**Phospholipid-transporting ATPase (Dmel\CG31729), Drosophila melanogaster**

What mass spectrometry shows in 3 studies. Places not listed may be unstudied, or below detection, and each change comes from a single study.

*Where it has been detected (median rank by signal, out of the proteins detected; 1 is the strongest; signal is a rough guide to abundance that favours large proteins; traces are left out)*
* prepupa	rank 3000 of 6900 (1 study)
* larva	rank 2800 of 5100 (2 studies, 2600 to 3100)

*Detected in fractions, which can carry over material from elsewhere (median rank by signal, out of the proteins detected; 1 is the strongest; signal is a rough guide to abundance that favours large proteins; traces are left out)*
* Kc167 cells, nucleus	rank 1100 of 3600 (1 study)